## Enoyl reductase (ER) domain-containing protein (LOC100804892) in Glycine max

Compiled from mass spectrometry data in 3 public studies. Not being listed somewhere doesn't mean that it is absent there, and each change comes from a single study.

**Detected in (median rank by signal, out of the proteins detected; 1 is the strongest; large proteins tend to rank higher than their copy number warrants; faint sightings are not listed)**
- leaf: no. 470 of 7200 (1 study)
- alternative protein food: no. 1400 of 4300 (1 study)
- root: no. 3700 of 5500 (1 study)